## Proteinase K-resistant sedimented pellet from human RT4 bladder cancer cells, resuspended in water (rows 1–259 of 1298)

RT4 is a non-invasive papillary human bladder carcinoma cell line. Lysates were treated with RNase and proteinase K and centrifuged through a sucrose cushion to pellet protease-resistant aggregates such as amyloids. The pellet was resuspended in water, which leaves amyloid fibrils intact, before gel loading and mass spectrometry.

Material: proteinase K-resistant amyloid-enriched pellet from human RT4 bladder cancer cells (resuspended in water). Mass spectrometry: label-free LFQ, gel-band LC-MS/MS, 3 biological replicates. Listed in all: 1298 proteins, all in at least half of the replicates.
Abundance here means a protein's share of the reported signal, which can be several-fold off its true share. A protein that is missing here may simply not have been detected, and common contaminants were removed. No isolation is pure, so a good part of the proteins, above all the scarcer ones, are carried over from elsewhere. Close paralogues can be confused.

| Rank | Gene | Protein name | Abundance (%) |
| --- | --- | --- | --- |
| 1 | TUBA1B | Tubulin alpha-1B chain | 3.6 |
| 2 | LDHA | L-lactate dehydrogenase A chain | 2.6 |
| 3 | LDHB | L-lactate dehydrogenase B chain | 2.5 |
| 4 | ALDH3A2 | Aldehyde dehydrogenase family 3 member A2 | 2.4 |
| 5 | PRKDC | DNA-dependent protein kinase catalytic subunit | 2.2 |
| 6 | EEF1G | Elongation factor 1-gamma | 2.1 |
| 7 | TUBB4B/TUBB4A | Tubulin beta-4B chain | 1.7 |
| 8 | RPS9 | Small ribosomal subunit protein uS4 | 1.5 |
| 9 | CLTC | Clathrin heavy chain 1 | 1.4 |
| 10 | GCN1 | Stalled ribosome sensor GCN1 | 1.3 |
| 11 | THEM6 | Protein THEM6 | 1.3 |
| 12 | DYNC1H1 | Cytoplasmic dynein 1 heavy chain 1 | 1.3 |
| 13 | PRDX6 | Peroxiredoxin-6 | 1.2 |
| 14 | NT5C2 | Cytosolic purine 5'-nucleotidase | 1.2 |
| 15 | RPS3 | Small ribosomal subunit protein uS3 | 1.2 |
| 16 | HSP90AB1 | Heat shock protein HSP 90-beta | 1.1 |
| 17 | RPS18 | Small ribosomal subunit protein uS13 | 1.1 |
| 18 | TUBB | Tubulin beta chain | 0.99 |
| 19 | RPS2 | Small ribosomal subunit protein uS5 | 0.96 |
| 20 | FASN | Fatty acid synthase | 0.88 |
| 21 | RPS16 | Small ribosomal subunit protein uS9 | 0.81 |
| 22 | MYH9 | Myosin-9 | 0.8 |
| 23 | COPB1 | Coatomer subunit beta | 0.71 |
| 24 | S100A2 | Protein S100-A2 | 0.71 |
| 25 | RPS3A | Small ribosomal subunit protein eS1 | 0.68 |
| 26 | RPL6 | Large ribosomal subunit protein eL6 | 0.65 |
| 27 | VPS35 | Vacuolar protein sorting-associated protein 35 | 0.64 |
| 28 | RPS15A | Small ribosomal subunit protein uS8 | 0.63 |
| 29 | RPS8 | Small ribosomal subunit protein eS8 | 0.62 |
| 30 | TNFAIP2 | Tumor necrosis factor alpha-induced protein 2 | 0.62 |
| 31 | RPL30 | Large ribosomal subunit protein eL30 | 0.58 |
| 32 | CSNK2A1/CSNK2A3 | Casein kinase II subunit alpha | 0.57 |
| 33 | AP1G1 | AP-1 complex subunit gamma-1 | 0.55 |
| 34 | RPL18 | Large ribosomal subunit protein eL18 | 0.53 |
| 35 | RPL27 | Large ribosomal subunit protein eL27 | 0.52 |
| 36 | ACTR3 | Actin-related protein 3 | 0.51 |
| 37 | XPO1 | Exportin-1 | 0.51 |
| 38 | RPS4X | Small ribosomal subunit protein eS4, X isoform | 0.49 |
| 39 | CAND1 | Cullin-associated NEDD8-dissociated protein 1 | 0.49 |
| 40 | KARS1 | Lysine--tRNA ligase | 0.42 |
| 41 | RPL15 | Large ribosomal subunit protein eL15 | 0.42 |
| 42 | PSMD3 | 26S proteasome non-ATPase regulatory subunit 3 | 0.42 |
| 43 | SEC61A1 | Protein transport protein Sec61 subunit alpha isoform 1 | 0.4 |
| 44 | H4C1 | Histone H4 | 0.39 |
| 45 | MGST1 | Microsomal glutathione S-transferase 1 | 0.39 |
| 46 | EIF4A1 | Eukaryotic initiation factor 4A-I | 0.35 |
| 47 | DAD1 | Dolichyl-diphosphooligosaccharide--protein glycosyltransferase subunit DAD1 | 0.35 |
| 48 | UGT1A10 | UDP-glucuronosyltransferase 1A10 | 0.35 |
| 49 | PYGB | Glycogen phosphorylase, brain form | 0.34 |
| 50 | CAPN1 | Calpain-1 catalytic subunit | 0.34 |
| 51 | SLC25A6/SLC25A4 | ADP/ATP translocase 3 | 0.33 |
| 52 | RPL24 | Large ribosomal subunit protein eL24 | 0.33 |
| 53 | HSD17B12 | Very-long-chain 3-oxoacyl-CoA reductase | 0.33 |
| 54 | UBA52/RPS27A/UBB/… | Ubiquitin-ribosomal protein eL40 fusion protein | 0.33 |
| 55 | RAC1/RAC3/RAC2 | Ras-related C3 botulinum toxin substrate 1 | 0.32 |
| 56 | RPS13 | Small ribosomal subunit protein uS15 | 0.31 |
| 57 | MYOF | Myoferlin | 0.31 |
| 58 | RACK1 | Small ribosomal subunit protein RACK1 | 0.31 |
| 59 | NPEPPS/NPEPPSL1 | Puromycin-sensitive aminopeptidase | 0.3 |
| 60 | AP3D1 | AP-3 complex subunit delta-1 | 0.29 |
| 61 | CSE1L | Exportin-2 | 0.29 |
| 62 | RPL7A | Large ribosomal subunit protein eL8 | 0.28 |
| 63 | RPLP0P6/RPLP0 | Putative ribosomal protein uL10-like | 0.28 |
| 64 | RNPEP | Aminopeptidase B | 0.28 |
| 65 | RPL21 | Large ribosomal subunit protein eL21 | 0.27 |
| 66 | RPL3 | Large ribosomal subunit protein uL3 | 0.27 |
| 67 | HSP90AA1 | Heat shock protein HSP 90-alpha | 0.27 |
| 68 | IPO4 | Importin-4 | 0.27 |
| 69 | DCXR | L-xylulose reductase | 0.27 |
| 70 | TMX1 | Thioredoxin-related transmembrane protein 1 | 0.26 |
| 71 | RPS11 | Small ribosomal subunit protein uS17 | 0.26 |
| 72 | OAS2 | 2'-5'-oligoadenylate synthase 2 | 0.26 |
| 73 | ATP1B3 | Sodium/potassium-transporting ATPase subunit beta-3 | 0.26 |
| 74 | COPG2 | Coatomer subunit gamma-2 | 0.26 |
| 75 | SLC3A2 | Amino acid transporter heavy chain SLC3A2 | 0.25 |
| 76 | COPA | Coatomer subunit alpha | 0.25 |
| 77 | H2AC6/H2AC25/H2AC4/… | Histone H2A type 1-C | 0.24 |
| 78 | RPS7 | Small ribosomal subunit protein eS7 | 0.24 |
| 79 | IPO7 | Importin-7 | 0.24 |
| 80 | RNF213 | E3 ubiquitin-protein ligase RNF213 | 0.23 |
| 81 | UGDH | UDP-glucose 6-dehydrogenase | 0.23 |
| 82 | EFTUD2 | 116 kDa U5 small nuclear ribonucleoprotein component | 0.23 |
| 83 | AP1G2 | AP-1 complex subunit gamma-like 2 | 0.23 |
| 84 | PRPF8 | Pre-mRNA-processing-splicing factor 8 | 0.23 |
| 85 | SLC1A5 | Neutral amino acid transporter B(0) | 0.23 |
| 86 | MCM3 | DNA replication licensing factor MCM3 | 0.23 |
| 87 | CLIC1 | Chloride intracellular channel protein 1 | 0.22 |
| 88 | IQGAP1 | Ras GTPase-activating-like protein IQGAP1 | 0.22 |
| 89 | RPL5 | Large ribosomal subunit protein uL18 | 0.22 |
| 90 | ARPC4 | Actin-related protein 2/3 complex subunit 4 | 0.22 |
| 91 | RPL4 | Large ribosomal subunit protein uL4 | 0.22 |
| 92 | HSP90B1 | Endoplasmin | 0.22 |
| 93 | AP2A1 | AP-2 complex subunit alpha-1 | 0.22 |
| 94 | NAA15 | N-alpha-acetyltransferase 15, NatA auxiliary subunit | 0.22 |
| 95 | NARS1 | Asparagine--tRNA ligase, cytoplasmic | 0.22 |
| 96 | RPL14 | Large ribosomal subunit protein eL14 | 0.22 |
| 97 | RPL7 | Large ribosomal subunit protein uL30 | 0.21 |
| 98 | XPOT | Exportin-T | 0.21 |
| 99 | XRCC5 | X-ray repair cross-complementing protein 5 | 0.21 |
| 100 | ACLY | ATP-citrate synthase | 0.21 |
| 101 | SURF4 | Surfeit locus protein 4 | 0.21 |
| 102 | PGD | 6-phosphogluconate dehydrogenase, decarboxylating | 0.21 |
| 103 | IARS1 | Isoleucine--tRNA ligase, cytoplasmic | 0.2 |
| 104 | SHMT2 | Serine hydroxymethyltransferase, mitochondrial | 0.2 |
| 105 | ATP2A2/ATP2A1 | Sarcoplasmic/endoplasmic reticulum calcium ATPase 2 | 0.2 |
| 106 | EEF1A1/EEF1A1P5/EEF1A2 | Elongation factor 1-alpha 1 | 0.2 |
| 107 | XPO7 | Exportin-7 | 0.2 |
| 108 | RARS1 | Arginine--tRNA ligase, cytoplasmic | 0.2 |
| 109 | ATP5PB | ATP synthase peripheral stalk subunit b, mitochondrial | 0.2 |
| 110 | TCP1 | T-complex protein 1 subunit alpha | 0.19 |
| 111 | RPL9 | Large ribosomal subunit protein uL6 | 0.19 |
| 112 | PSMD11 | 26S proteasome non-ATPase regulatory subunit 11 | 0.19 |
| 113 | GANAB | Neutral alpha-glucosidase AB | 0.19 |
| 114 | LPCAT3 | Lysophospholipid acyltransferase 5 | 0.18 |
| 115 | FLNB | Filamin-B | 0.18 |
| 116 | G6PD | Glucose-6-phosphate 1-dehydrogenase | 0.18 |
| 117 | PFKL | ATP-dependent 6-phosphofructokinase, liver type | 0.18 |
| 118 | STT3A | Dolichyl-diphosphooligosaccharide--protein glycosyltransferase subunit STT3A | 0.18 |
| 119 | EIF3E | Eukaryotic translation initiation factor 3 subunit E | 0.18 |
| 120 | TMEM43 | Transmembrane protein 43 | 0.18 |
| 121 | ARCN1 | Coatomer subunit delta | 0.17 |
| 122 | SRP14 | Signal recognition particle 14 kDa protein | 0.17 |
| 123 | SERPINH1 | Serpin H1 | 0.17 |
| 124 | OTUB1 | Ubiquitin thioesterase OTUB1 | 0.17 |
| 125 | TMEM97 | Sigma intracellular receptor 2 | 0.17 |
| 126 | STAT1 | Signal transducer and activator of transcription 1-alpha/beta | 0.17 |
| 127 | CYFIP1 | Cytoplasmic FMR1-interacting protein 1 | 0.17 |
| 128 | EIF3L | Eukaryotic translation initiation factor 3 subunit L | 0.17 |
| 129 | DHX9 | ATP-dependent RNA helicase A | 0.16 |
| 130 | PRXL2A | Peroxiredoxin-like 2A | 0.16 |
| 131 | PRKACB | cAMP-dependent protein kinase catalytic subunit beta | 0.16 |
| 132 | RPS10 | Small ribosomal subunit protein eS10 | 0.16 |
| 133 | AP2M1 | AP-2 complex subunit mu | 0.16 |
| 134 | NSF | Vesicle-fusing ATPase | 0.16 |
| 135 | CNOT1 | CCR4-NOT transcription complex subunit 1 | 0.16 |
| 136 | COPG1 | Coatomer subunit gamma-1 | 0.16 |
| 137 | HUWE1 | E3 ubiquitin-protein ligase HUWE1 | 0.16 |
| 138 | DNAJC13 | DnaJ homolog subfamily C member 13 | 0.15 |
| 139 | NAMPT | Nicotinamide phosphoribosyltransferase | 0.15 |
| 140 | ARF1/ARF3 | ADP-ribosylation factor 1 | 0.15 |
| 141 | RPS12 | Small ribosomal subunit protein eS12 | 0.15 |
| 142 | EIF3B | Eukaryotic translation initiation factor 3 subunit B | 0.15 |
| 143 | RDX | Radixin | 0.15 |
| 144 | EEF2 | Elongation factor 2 | 0.15 |
| 145 | TMEM33 | Transmembrane protein 33 | 0.15 |
| 146 | UBR4 | E3 ubiquitin-protein ligase UBR4 | 0.15 |
| 147 | ERMP1 | Endoplasmic reticulum metallopeptidase 1 | 0.15 |
| 148 | CLDN1 | Claudin-1 | 0.14 |
| 149 | RPL26L1/RPL26 | Ribosomal protein uL24-like | 0.14 |
| 150 | MBOAT7 | Membrane-bound acylglycerophosphatidylinositol O-acyltransferase MBOAT7 | 0.14 |
| 151 | RPL10A | Large ribosomal subunit protein uL1 | 0.14 |
| 152 | TFRC | Transferrin receptor protein 1 | 0.14 |
| 153 | SCCPDH | Saccharopine dehydrogenase-like oxidoreductase | 0.14 |
| 154 | NIBAN2 | Protein Niban 2 | 0.14 |
| 155 | LRPPRC | Leucine-rich PPR motif-containing protein, mitochondrial | 0.14 |
| 156 | SLC25A3 | Solute carrier family 25 member 3 | 0.13 |
| 157 | ACSL3 | Fatty acid CoA ligase Acsl3 | 0.13 |
| 158 | GAPDH | Glyceraldehyde-3-phosphate dehydrogenase | 0.13 |
| 159 | RPL34 | Large ribosomal subunit protein eL34 | 0.13 |
| 160 | NPM1 | Nucleophosmin | 0.13 |
| 161 | NCSTN | Nicastrin | 0.13 |
| 162 | IDH1 | Isocitrate dehydrogenase [NADP] cytoplasmic | 0.13 |
| 163 | RALGAPA2 | Ral GTPase-activating protein subunit alpha-2 | 0.13 |
| 164 | DNM2 | Dynamin-2 | 0.13 |
| 165 | ATP5F1B | ATP synthase F(1) complex subunit beta, mitochondrial | 0.13 |
| 166 | SEPTIN9 | Septin-9 | 0.12 |
| 167 | FDFT1 | Squalene synthase | 0.12 |
| 168 | MYO6 | Unconventional myosin-VI | 0.12 |
| 169 | XRCC6 | X-ray repair cross-complementing protein 6 | 0.12 |
| 170 | SORD | Sorbitol dehydrogenase | 0.12 |
| 171 | RPS6 | Small ribosomal subunit protein eS6 | 0.12 |
| 172 | FTH1 | Ferritin heavy chain | 0.12 |
| 173 | AP3B1 | AP-3 complex subunit beta-1 | 0.12 |
| 174 | MOGS | Mannosyl-oligosaccharide glucosidase | 0.12 |
| 175 | PYGL | Glycogen phosphorylase, liver form | 0.12 |
| 176 | CLDN4/CLDN9/CLDN6/… | Claudin-4 | 0.12 |
| 177 | RPN1 | Dolichyl-diphosphooligosaccharide--protein glycosyltransferase subunit 1 | 0.12 |
| 178 | EXOC4 | Exocyst complex component 4 | 0.12 |
| 179 | WARS1 | Tryptophan--tRNA ligase, cytoplasmic | 0.12 |
| 180 | DHX15 | ATP-dependent RNA helicase DHX15 | 0.12 |
| 181 | DDX39B | Spliceosome RNA helicase DDX39B | 0.12 |
| 182 | PCYOX1 | Prenylcysteine oxidase 1 | 0.12 |
| 183 | RPL13A | Large ribosomal subunit protein uL13 | 0.12 |
| 184 | USP9X | Ubiquitin carboxyl-terminal hydrolase 9X | 0.11 |
| 185 | RPL38 | Large ribosomal subunit protein eL38 | 0.11 |
| 186 | NEDD4 | E3 ubiquitin-protein ligase NEDD4 | 0.11 |
| 187 | NSDHL | Sterol-4-alpha-carboxylate 3-dehydrogenase, decarboxylating | 0.11 |
| 188 | RPL27A | Large ribosomal subunit protein uL15 | 0.11 |
| 189 | IPO9 | Importin-9 | 0.11 |
| 190 | CSNK2A2 | Casein kinase II subunit alpha' | 0.11 |
| 191 | PSMD8 | 26S proteasome non-ATPase regulatory subunit 8 | 0.11 |
| 192 | PDCD6IP | Programmed cell death 6-interacting protein | 0.11 |
| 193 | CCAR2 | Cell cycle and apoptosis regulator protein 2 | 0.11 |
| 194 | RPL18A | Large ribosomal subunit protein eL20 | 0.11 |
| 195 | HSD17B11 | Estradiol 17-beta-dehydrogenase 11 | 0.1 |
| 196 | ACTG1/ACTB/ACTA1/… | Actin, cytoplasmic 2 | 0.1 |
| 197 | SSRP1 | FACT complex subunit SSRP1 | 0.1 |
| 198 | FAR1 | Fatty acyl-CoA reductase 1 | 0.1 |
| 199 | WASHC5 | WASH complex subunit 5 | 0.099 |
| 200 | ACTR2 | Actin-related protein 2 | 0.099 |
| 201 | PIP4K2C | Phosphatidylinositol 5-phosphate 4-kinase type-2 gamma | 0.097 |
| 202 | CCT4 | T-complex protein 1 subunit delta | 0.095 |
| 203 | AP1B1 | AP-1 complex subunit beta-1 | 0.095 |
| 204 | SF3B1 | Splicing factor 3B subunit 1 | 0.095 |
| 205 | EIF3A | Eukaryotic translation initiation factor 3 subunit A | 0.095 |
| 206 | PSMD12 | 26S proteasome non-ATPase regulatory subunit 12 | 0.093 |
| 207 | TAP1 | Antigen peptide transporter 1 | 0.093 |
| 208 | PRDX1 | Peroxiredoxin-1 | 0.093 |
| 209 | SNRNP200 | U5 small nuclear ribonucleoprotein 200 kDa helicase | 0.093 |
| 210 | CDIPT | CDP-diacylglycerol--inositol 3-phosphatidyltransferase | 0.092 |
| 211 | VPS13C | Intermembrane lipid transfer protein VPS13C | 0.092 |
| 212 | APEH | Acylamino-acid-releasing enzyme | 0.091 |
| 213 | H3C1/H3-4 | Histone H3.1 | 0.09 |
| 214 | ATP5F1A | ATP synthase F(1) complex subunit alpha, mitochondrial | 0.089 |
| 215 | RPS25 | Small ribosomal subunit protein eS25 | 0.089 |
| 216 | PGM2 | Phosphopentomutase | 0.088 |
| 217 | AP2S1 | AP-2 complex subunit sigma | 0.087 |
| 218 | PKM | Pyruvate kinase PKM | 0.087 |
| 219 | STK39 | STE20/SPS1-related proline-alanine-rich protein kinase | 0.086 |
| 220 | ATP6V1H | V-type proton ATPase subunit H | 0.085 |
| 221 | TMT1A | Thiol S-methyltransferase TMT1A | 0.085 |
| 222 | ERAP1 | Endoplasmic reticulum aminopeptidase 1 | 0.085 |
| 223 | WDR1 | WD repeat-containing protein 1 | 0.083 |
| 224 | RPL35 | Large ribosomal subunit protein uL29 | 0.083 |
| 225 | PSMD6 | 26S proteasome non-ATPase regulatory subunit 6 | 0.082 |
| 226 | RPL8 | Large ribosomal subunit protein uL2 | 0.082 |
| 227 | RTN4 | Reticulon-4 | 0.081 |
| 228 | GYG1 | Glycogenin-1 | 0.081 |
| 229 | MED23 | Mediator of RNA polymerase II transcription subunit 23 | 0.081 |
| 230 | CSNK2B | Casein kinase II subunit beta | 0.081 |
| 231 | ARPC2 | Actin-related protein 2/3 complex subunit 2 | 0.081 |
| 232 | NT5DC1 | 5'-nucleotidase domain-containing protein 1 | 0.08 |
| 233 | NSUN2 | RNA cytosine C(5)-methyltransferase NSUN2 | 0.08 |
| 234 | QARS1 | Glutamine--tRNA ligase | 0.079 |
| 235 | RPL35A | Large ribosomal subunit protein eL33 | 0.079 |
| 236 | BNIP2 | BCL2/adenovirus E1B 19 kDa protein-interacting protein 2 | 0.079 |
| 237 | PHB2 | Prohibitin-2 | 0.077 |
| 238 | MARS1 | Methionine--tRNA ligase, cytoplasmic | 0.076 |
| 239 | RALGAPB | Ral GTPase-activating protein subunit beta | 0.075 |
| 240 | HNRNPK | Heterogeneous nuclear ribonucleoprotein K | 0.075 |
| 241 | CPT1A | Carnitine O-palmitoyltransferase 1, liver isoform | 0.074 |
| 242 | SPTLC2 | Serine palmitoyltransferase 2 | 0.074 |
| 243 | CDC42BPB | Serine/threonine-protein kinase MRCK beta | 0.074 |
| 244 | HADHA | Trifunctional enzyme subunit alpha, mitochondrial | 0.073 |
| 245 | APMAP | Adipocyte plasma membrane-associated protein | 0.073 |
| 246 | MYO1B | Unconventional myosin-Ib | 0.072 |
| 247 | TRMT6 | tRNA (adenine(58)-N(1))-methyltransferase non-catalytic subunit TRM6 | 0.072 |
| 248 | MGST3 | Glutathione S-transferase 3, mitochondrial | 0.072 |
| 249 | SEC63 | Translocation protein SEC63 homolog | 0.072 |
| 250 | KNTC1 | Kinetochore-associated protein 1 | 0.071 |
| 251 | SEMG1 | Semenogelin-1 | 0.07 |
| 252 | DHCR24 | Delta(24)-sterol reductase | 0.07 |
| 253 | H2BC13/H2BC14/H2BC15/… | Histone H2B type 1-L | 0.07 |
| 254 | AP1S1 | AP-1 complex subunit sigma-1A | 0.069 |
| 255 | CTPS1 | CTP synthase 1 | 0.069 |
| 256 | S100A6 | Protein S100-A6 | 0.068 |
| 257 | ATP5MG | ATP synthase F(0) complex subunit g, mitochondrial | 0.068 |
| 258 | APOBEC3F | DNA dC->dU-editing enzyme APOBEC-3F | 0.068 |
| 259 | RPS26 | Small ribosomal subunit protein eS26 | 0.068 |

Tubulins, both lactate dehydrogenase chains, aldehyde dehydrogenase 3A2, DNA-PK catalytic subunit and ribosomal proteins rank highest. Abundant cytoskeletal and ribosomal proteins may co-sediment with aggregates rather than be amyloid themselves.